Title: Drosophila melanogaster eIF5B-RB (Eukaryotic translation initiation factor 5B) [R4TCQ6]

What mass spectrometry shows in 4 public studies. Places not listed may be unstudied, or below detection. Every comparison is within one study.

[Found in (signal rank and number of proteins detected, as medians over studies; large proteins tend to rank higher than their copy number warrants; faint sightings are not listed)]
embryo	#580 of 1600 (1 study)
head	#1900 of 5300 (1 study)

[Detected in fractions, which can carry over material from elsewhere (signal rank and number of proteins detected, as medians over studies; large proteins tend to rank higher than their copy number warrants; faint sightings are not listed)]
embryo, nucleus	#540 of 3600 (1 study)

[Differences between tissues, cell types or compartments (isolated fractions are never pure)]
jump muscle vs flight muscle — Drosophila melanogaster — 1.4× lower (n=2)